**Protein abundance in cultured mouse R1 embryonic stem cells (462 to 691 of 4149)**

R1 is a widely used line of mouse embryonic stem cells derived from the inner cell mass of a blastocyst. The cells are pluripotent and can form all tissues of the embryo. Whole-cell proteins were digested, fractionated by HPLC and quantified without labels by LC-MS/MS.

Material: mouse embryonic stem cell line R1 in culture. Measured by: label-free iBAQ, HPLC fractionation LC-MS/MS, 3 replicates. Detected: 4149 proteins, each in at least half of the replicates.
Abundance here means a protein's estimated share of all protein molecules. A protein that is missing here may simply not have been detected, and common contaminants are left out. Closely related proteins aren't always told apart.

rank	symbol	accession	protein	share (%)
462	Mrpl39	Q9JKF7	Large ribosomal subunit protein mL39	0.044
463	Gnb1	P62874	Guanine nucleotide-binding protein G(I)/G(S)/G(T) subunit beta-1	0.044
464	Myl6	Q60605	Myosin light polypeptide 6	0.044
465	Mrps16	Q9CPX7	Small ribosomal subunit protein bS16m	0.043
466	Mrpl40	Q9Z2Q5	Large ribosomal subunit protein mL40	0.043
467	Lamtor1	Q9CQ22	Ragulator complex protein LAMTOR1	0.043
468	Erp29	P57759	Endoplasmic reticulum resident protein 29	0.043
469	Igfbp2	P47877	Insulin-like growth factor-binding protein 2	0.043
470	Mrps34	Q9JIK9	Small ribosomal subunit protein mS34	0.043
471	Hmox1	P14901	Heme oxygenase 1	0.043
472	Sfpq	Q8VIJ6	Splicing factor, proline- and glutamine-rich	0.043
473	Ctsd	P18242	Cathepsin D	0.043
474	Mrps35	Q8BJZ4	Small ribosomal subunit protein mS35	0.042
475	Hnrnpl	Q8R081	Heterogeneous nuclear ribonucleoprotein L	0.042
476	Pgam1	Q9DBJ1	Phosphoglycerate mutase 1	0.042
477	Vim	P20152	Vimentin	0.042
478	Fam25a	Q8CF02	Protein FAM25A	0.042
479	Rab14	Q91V41	Ras-related protein Rab-14	0.042
480	Mrpl28	Q9D1B9	Large ribosomal subunit protein bL28m	0.042
481	Mrps18b	Q99N84	Small ribosomal subunit protein mS40	0.042
482	Pnpt1	Q8K1R3	Polyribonucleotide nucleotidyltransferase 1, mitochondrial	0.041
483	Fbl	P35550	rRNA 2'-O-methyltransferase fibrillarin	0.041
484	Apool	Q78IK4	MICOS complex subunit Mic27	0.041
485	Dap3	Q9ER88	Small ribosomal subunit protein mS29	0.041
486	Emd	O08579	Emerin	0.041
487	Rcc2	Q8BK67	Protein RCC2	0.041
488	Mrpl46	Q9EQI8	Large ribosomal subunit protein mL46	0.04
489	Myl12b	Q3THE2	Myosin regulatory light chain 12B	0.04
490	Suclg2	Q9Z2I8	Succinate--CoA ligase [GDP-forming] subunit beta, mitochondrial	0.04
491	Ptcd3	Q14C51	Small ribosomal subunit protein mS39	0.04
492	Actn1	Q7TPR4	Alpha-actinin-1	0.04
493	Pcbp1	P60335	Poly(rC)-binding protein 1	0.04
494	Ctnna1	P26231	Catenin alpha-1	0.04
495	Myh9	Q8VDD5	Myosin-9	0.04
496	Mrps28	Q9CY16	Small ribosomal subunit protein bS1m	0.04
497	Agps	Q8C0I1	Alkyldihydroxyacetonephosphate synthase, peroxisomal	0.04
498	Ero1a	Q8R180	ERO1-like protein alpha	0.039
499	Sec61a1	P61620	Protein transport protein Sec61 subunit alpha isoform 1	0.039
500	Etf1	Q8BWY3	Eukaryotic peptide chain release factor subunit 1	0.039
501	Ndufs4	Q9CXZ1	NADH dehydrogenase [ubiquinone] iron-sulfur protein 4, mitochondrial	0.039
502	Mrpl21	Q9D1N9	Large ribosomal subunit protein bL21m	0.039
503	Glrx5	Q80Y14	Glutaredoxin-related protein 5, mitochondrial	0.039
504	Syncrip	Q7TMK9	Heterogeneous nuclear ribonucleoprotein Q	0.039
505	Sub1	P11031	Activated RNA polymerase II transcriptional coactivator p15	0.038
506	Ppp1ca	P62137	Serine/threonine-protein phosphatase PP1-alpha catalytic subunit	0.038
507	Cmc2	Q8K199	COX assembly mitochondrial protein 2 homolog	0.038
508	Cat	P24270	Catalase	0.038
509	Ywhag	P61982	14-3-3 protein gamma	0.038
510	Hnrnpc	Q9Z204	Heterogeneous nuclear ribonucleoproteins C1/C2	0.037
511	Clpx	Q9JHS4	ATP-dependent clpX-like chaperone, mitochondrial	0.037
512	Nono	Q99K48	Non-POU domain-containing octamer-binding protein	0.037
513	Coro1c	Q9WUM4	Coronin-1C	0.037
514	Dnajb11	Q99KV1	DnaJ homolog subfamily B member 11	0.037
515	Eif2s3x	Q9Z0N1	Eukaryotic translation initiation factor 2 subunit 3, X-linked	0.036
516	Lypla1	P97823	Acyl-protein thioesterase 1	0.036
517	Maoa	Q64133	Amine oxidase [flavin-containing] A	0.036
518	Ndufv3	Q8BK30	NADH dehydrogenase [ubiquinone] flavoprotein 3, mitochondrial	0.036
519	Mrpl15	Q9CPR5	Large ribosomal subunit protein uL15m	0.036
520	Hmgn2	P09602	Non-histone chromosomal protein HMG-17	0.036
521	Mrpl1	Q99N96	Large ribosomal subunit protein uL1m	0.036
522	Mrpl17	Q9D8P4	Large ribosomal subunit protein bL17m	0.036
523	Snrpg	P62309	Small nuclear ribonucleoprotein G	0.036
524	Parp1	P11103	Poly [ADP-ribose] polymerase 1	0.036
525	Mtdh	Q80WJ7	Protein LYRIC	0.036
526	Actn4	P57780	Alpha-actinin-4	0.036
527	Armc1	Q9D7A8	Armadillo repeat-containing protein 1	0.036
528	Coq9	Q8K1Z0	Ubiquinone biosynthesis protein COQ9, mitochondrial	0.036
529	Mrpl33	Q9CQP0	Large ribosomal subunit protein bL33m	0.036
530	Spryd4	Q91WK1	SPRY domain-containing protein 4	0.035
531	Ktn1	Q61595	Kinectin	0.035
532	Coa3	Q9D2R6	Cytochrome c oxidase assembly factor 3 homolog, mitochondrial	0.035
533	Actr3	Q99JY9	Actin-related protein 3	0.035
534	Rab11b	P46638	Ras-related protein Rab-11B	0.035
535	Mrpl22	Q8BU88	Large ribosomal subunit protein uL22m	0.035
536	Aldh7a1	Q9DBF1	Alpha-aminoadipic semialdehyde dehydrogenase	0.035
537	Ube2l3	P68037	Ubiquitin-conjugating enzyme E2 L3	0.035
538	Yme1l1	O88967	ATP-dependent zinc metalloprotease YME1L1	0.035
539	Prdx5	P99029	Peroxiredoxin-5, mitochondrial	0.035
540	Atad1	Q9D5T0	Outer mitochondrial transmembrane helix translocase	0.035
541	Fxr1	Q61584	RNA-binding protein FXR1	0.035
542	Mrps30	Q9D0G0	Large ribosomal subunit protein mL65	0.035
543	Cnbp	P53996	CCHC-type zinc finger nucleic acid binding protein	0.035
544	Mrpl49	Q9CQ40	Large ribosomal subunit protein mL49	0.034
545	Psmb2	Q9R1P3	Proteasome subunit beta type-2	0.034
546	Mrpl53	Q9D1H8	Large ribosomal subunit protein mL53	0.034
547	Ccdc47	Q9D024	PAT complex subunit CCDC47	0.034
548	Timm17a	Q9Z0V8	Mitochondrial import inner membrane translocase subunit Tim17-A	0.034
549	Paics	Q9DCL9	Bifunctional phosphoribosylaminoimidazole carboxylase/phosphoribosylaminoimidazole succinocarboxamide synthetase	0.034
550	Dstn	Q9R0P5	Destrin	0.034
551	Afg3l2	Q8JZQ2	Mitochondrial inner membrane m-AAA protease component AFG3L2	0.034
552	Hccs	P53702	Holocytochrome c-type synthase	0.034
553	Kars1	Q99MN1	Lysine--tRNA ligase	0.033
554	Mmut	P16332	Methylmalonyl-CoA mutase, mitochondrial	0.033
555	Ssr1	Q9CY50	Translocon-associated protein subunit alpha	0.033
556	Mrpl41	Q9CQN7	Large ribosomal subunit protein mL41	0.033
557	Tmed9	Q99KF1	Transmembrane emp24 domain-containing protein 9	0.033
558	Tmed2	Q9R0Q3	Transmembrane emp24 domain-containing protein 2	0.033
559	Septin7	O55131	Septin-7	0.033
560	Eif2s1	Q6ZWX6	Eukaryotic translation initiation factor 2 subunit 1	0.033
561	Por	P37040	NADPH--cytochrome P450 reductase	0.032
562	Mrpl4	Q9DCU6	Large ribosomal subunit protein uL4m	0.032
563	Mrpl16	Q99N93	Large ribosomal subunit protein uL16m	0.032
564	Actr2	P61161	Actin-related protein 2	0.032
565	Ifitm3	Q9CQW9	Interferon-induced transmembrane protein 3	0.032
566	Rsl1d1	Q8BVY0	Ribosomal L1 domain-containing protein 1	0.032
567	Cct6a	P80317	T-complex protein 1 subunit zeta	0.032
568	Msn	P26041	Moesin	0.032
569	Hnrnpm	Q9D0E1	Heterogeneous nuclear ribonucleoprotein M	0.032
570	Septin11	Q8C1B7	Septin-11	0.032
571	Rhot1	Q8BG51	Mitochondrial Rho GTPase 1	0.032
572	Mrpl54	Q9CPW3	Large ribosomal subunit protein mL54	0.032
573	Sdf2l1	Q9ESP1	Stromal cell-derived factor 2-like protein 1	0.032
574	Gnai2	P08752	Guanine nucleotide-binding protein G(i) subunit alpha-2	0.031
575	Mrpl27	Q99N92	Large ribosomal subunit protein bL27m	0.031
576	Bax	Q07813	Apoptosis regulator BAX	0.031
577	Slc25a11	Q9CR62	Mitochondrial 2-oxoglutarate/malate carrier protein	0.031
578	Ndufb11	O09111	NADH dehydrogenase [ubiquinone] 1 beta subcomplex subunit 11, mitochondrial	0.031
579	Rab2a	P53994	Ras-related protein Rab-2A	0.031
580	Echdc2	Q3TLP5	Enoyl-CoA hydratase domain-containing protein 2, mitochondrial	0.031
581	Letm1	Q9Z2I0	Mitochondrial proton/calcium exchanger protein	0.031
582	Creld2	Q9CYA0	Protein disulfide isomerase Creld2	0.031
583	Pdia5	Q921X9	Protein disulfide-isomerase A5	0.031
584	Pgam5	Q8BX10	Serine/threonine-protein phosphatase PGAM5, mitochondrial	0.031
585	Rcn1	Q05186	Reticulocalbin-1	0.031
586	Snrpd2	P62317	Small nuclear ribonucleoprotein Sm D2	0.031
587	Cct8	P42932	T-complex protein 1 subunit theta	0.031
588	Hmox2	O70252	Heme oxygenase 2	0.031
589	Dbt	P53395	Lipoamide acyltransferase component of branched-chain alpha-keto acid dehydrogenase complex, mitochondrial	0.031
590	Mrpl38	Q8K2M0	Large ribosomal subunit protein mL38	0.031
591	Mrps12	O35680	Small ribosomal subunit protein uS12m	0.031
592	Mrps10	Q80ZK0	Small ribosomal subunit protein uS10m	0.031
593	Cd81	P35762	CD81 antigen	0.031
594	Clta	O08585	Clathrin light chain A	0.031
595	Tmco1	Q921L3	Calcium load-activated calcium channel	0.031
596	Yars2	Q8BYL4	Tyrosine--tRNA ligase, mitochondrial	0.031
597	Lrpap1	P55302	Alpha-2-macroglobulin receptor-associated protein	0.03
598	Tbrg4	Q91YM4	FAST kinase domain-containing protein 4	0.03
599	Gcdh	Q60759	Glutaryl-CoA dehydrogenase, mitochondrial	0.03
600	Nipsnap2	O55126	Protein NipSnap homolog 2	0.03
601	Eif1ax	Q8BMJ3	Eukaryotic translation initiation factor 1A, X-chromosomal	0.03
602	Fkbp11	Q9D1M7	Peptidyl-prolyl cis-trans isomerase FKBP11	0.03
603	Ppif	Q99KR7	Peptidyl-prolyl cis-trans isomerase F, mitochondrial	0.03
604	Mtarc2	Q922Q1	Mitochondrial amidoxime reducing component 2	0.03
605	M6pr	P24668	Cation-dependent mannose-6-phosphate receptor	0.03
606	U2af2	P26369	Splicing factor U2AF 65 kDa subunit	0.03
607	Pdk3	Q922H2	[Pyruvate dehydrogenase (acetyl-transferring)] kinase isozyme 3, mitochondrial	0.03
608	Ehd1	Q9WVK4	EH domain-containing protein 1	0.03
609	Eif2s2	Q99L45	Eukaryotic translation initiation factor 2 subunit 2	0.03
610	Kpna2	P52293	Importin subunit alpha-1	0.03
611	Ebp	P70245	3-beta-hydroxysteroid-Delta(8),Delta(7)-isomerase	0.03
612	Mrpl44	Q9CY73	Large ribosomal subunit protein mL44	0.029
613	Tm9sf2	P58021	Transmembrane 9 superfamily member 2	0.029
614	Larp4	Q8BWW4	La-related protein 4	0.029
615	Ctnnb1	Q02248	Catenin beta-1	0.029
616	Mlec	Q6ZQI3	Malectin	0.029
617	Ssr4	Q62186	Translocon-associated protein subunit delta	0.029
618	Mybbp1a	Q7TPV4	Myb-binding protein 1A	0.029
619	Lamtor3	O88653	Ragulator complex protein LAMTOR3	0.029
620	Mrpl13	Q9D1P0	Large ribosomal subunit protein uL13m	0.029
621	Acsf2	Q8VCW8	Medium-chain acyl-CoA ligase ACSF2, mitochondrial	0.029
622	Mrpl10	Q3TBW2	Large ribosomal subunit protein uL10m	0.029
623	Nme2	Q01768	Nucleoside diphosphate kinase B	0.029
624	Mrpl11	Q9CQF0	Large ribosomal subunit protein uL11m	0.029
625	Nucb1	Q02819	Nucleobindin-1	0.029
626	Pck2	Q8BH04	Phosphoenolpyruvate carboxykinase [GTP], mitochondrial	0.028
627	Ndufb8	Q9D6J5	NADH dehydrogenase [ubiquinone] 1 beta subcomplex subunit 8, mitochondrial	0.028
628	Aldh4a1	Q8CHT0	Delta-1-pyrroline-5-carboxylate dehydrogenase, mitochondrial	0.028
629	Elavl1	P70372	ELAV-like protein 1	0.028
630	Adpgk	Q8VDL4	ADP-dependent glucokinase	0.028
631	Opa1	P58281	Dynamin-like GTPase OPA1, mitochondrial	0.028
632	Tst	P52196	Thiosulfate sulfurtransferase	0.028
633	P4ha1	Q60715	Prolyl 4-hydroxylase subunit alpha-1	0.028
634	Alpl	P09242	Alkaline phosphatase, tissue-nonspecific isozyme	0.028
635	Colgalt1	Q8K297	Procollagen galactosyltransferase 1	0.028
636	Lamtor4	Q8CF66	Ragulator complex protein LAMTOR4	0.028
637	Mrpl9	Q99N94	Large ribosomal subunit protein bL9m	0.028
638	Ube2n	P61089	Ubiquitin-conjugating enzyme E2 N	0.028
639	Timm17b	Q9Z0V7	Mitochondrial import inner membrane translocase subunit Tim17-B	0.028
640	Hdlbp	Q8VDJ3	Vigilin	0.028
641	Cct3	P80318	T-complex protein 1 subunit gamma	0.028
642	Abhd11	Q8K4F5	sn-1-specific diacylglycerol lipase ABHD11	0.028
643	Ndufb7	Q9CR61	NADH dehydrogenase [ubiquinone] 1 beta subcomplex subunit 7	0.027
644	Hmga1	P17095	High mobility group protein HMG-I/HMG-Y	0.027
645	Mrps2	Q924T2	Small ribosomal subunit protein uS2m	0.027
646	Grn	P28798	Progranulin	0.027
647	Fkbp8	O35465	Peptidyl-prolyl cis-trans isomerase FKBP8	0.027
648	Ufm1	P61961	Ubiquitin-fold modifier 1	0.027
649	Mrpl45	Q9D0Q7	Large ribosomal subunit protein mL45	0.027
650	Septin2	P42208	Septin-2	0.027
651	Ndufb3	Q9CQZ6	NADH dehydrogenase [ubiquinone] 1 beta subcomplex subunit 3	0.027
652	Snrpe	P62305	Small nuclear ribonucleoprotein E	0.027
653	Abcb7	Q61102	Iron-sulfur clusters transporter ABCB7, mitochondrial	0.027
654	Acot13	Q9CQR4	Acyl-coenzyme A thioesterase 13	0.027
655	Eci1	P42125	Enoyl-CoA delta isomerase 1, mitochondrial	0.027
656	Eif6	O55135	Eukaryotic translation initiation factor 6	0.027
657	Uqcc2	Q9CQY6	Ubiquinol-cytochrome c reductase complex assembly factor 2	0.027
658	Far1	Q922J9	Fatty acyl-CoA reductase 1	0.027
659	Atpaf1	Q811I0	ATP synthase mitochondrial F1 complex assembly factor 1	0.027
660	Tcp1	P11983	T-complex protein 1 subunit alpha	0.027
661	Ndufb6	Q3UIU2	NADH dehydrogenase [ubiquinone] 1 beta subcomplex subunit 6	0.027
662	Csnk2a1	Q60737	Casein kinase II subunit alpha	0.027
663	Csrp2	P97314	Cysteine and glycine-rich protein 2	0.027
664	Mrpl37	Q921S7	Large ribosomal subunit protein mL37	0.026
665	Uggt1	Q6P5E4	UDP-glucose:glycoprotein glucosyltransferase 1	0.026
666	Mrps24	Q9CQV5	Small ribosomal subunit protein uS3m	0.026
667	Hnrnph1	O35737	Heterogeneous nuclear ribonucleoprotein H	0.026
668	Eif3f	Q9DCH4	Eukaryotic translation initiation factor 3 subunit F	0.026
669	Eif4a3	Q91VC3	Eukaryotic initiation factor 4A-III	0.026
670	Dazap1	Q9JII5	DAZ-associated protein 1	0.026
671	Kras	P32883	GTPase KRas	0.026
672	Ezr	P26040	Ezrin	0.026
673	Nln	Q91YP2	Neurolysin, mitochondrial	0.026
674	Rtn4	Q99P72	Reticulon-4	0.026
675	H1-3	P43277	Histone H1.3	0.026
676	Dhrs7b	Q99J47	Dehydrogenase/reductase SDR family member 7B	0.026
677	Prpf19	Q99KP6	Pre-mRNA-processing factor 19	0.026
678	Mrpl50	Q8VDT9	Large ribosomal subunit protein mL50	0.026
679	Apoo	Q9DCZ4	MICOS complex subunit Mic26	0.026
680	Plp2	Q9R1Q7	Proteolipid protein 2	0.026
681	Ndufa11	Q9D8B4	NADH dehydrogenase [ubiquinone] 1 alpha subcomplex subunit 11	0.026
682	Itgb1	P09055	Integrin beta-1	0.026
683	Emc8	O70378	ER membrane protein complex subunit 8	0.025
684	Matr3	Q8K310	Matrin-3	0.025
685	Dnajc19	Q9CQV7	Mitochondrial import inner membrane translocase subunit TIM14	0.025
686	Rab10	P61027	Ras-related protein Rab-10	0.025
687	Srsf1	Q6PDM2	Serine/arginine-rich splicing factor 1	0.025
688	Spcs2	Q9CYN2	Signal peptidase complex subunit 2	0.025
689	Hint2	Q9D0S9	Adenosine 5'-monophosphoramidase HINT2	0.025
690	Tpi1	P17751	Triosephosphate isomerase	0.025
691	Gfm2	Q8R2Q4	Ribosome-releasing factor 2, mitochondrial	0.025